Yersinia pestis nrdD (Anaerobic ribonucleoside-triphosphate reductase)

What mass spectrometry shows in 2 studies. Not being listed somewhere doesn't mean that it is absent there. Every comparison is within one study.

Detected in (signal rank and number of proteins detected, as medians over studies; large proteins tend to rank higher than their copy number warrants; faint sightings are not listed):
flea proventriculus (Yersinia pestis with Xenopsylla cheopis) | #220 of 1300 (1 study)
cultured cells | #420 of 1600 (1 study)

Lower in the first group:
Yersinia pestis KIM10+ grown in LB broth at 37 °C to mid-exponential phase | hdfR deletion vs wild type, grown at 37 °C | 2.2× (n=5)